# arg-10 – Arginosuccinase, Neurospora crassa

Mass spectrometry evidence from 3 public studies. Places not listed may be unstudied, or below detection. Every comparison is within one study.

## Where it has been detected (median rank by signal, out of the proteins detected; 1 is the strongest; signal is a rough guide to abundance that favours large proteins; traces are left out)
  mycelium [no. 130 of 3600 (1 study)]
  cultured cells [no. 150 of 3200 (2 studies, 140 to 150)]
  conidia [no. 420 of 3600 (1 study)]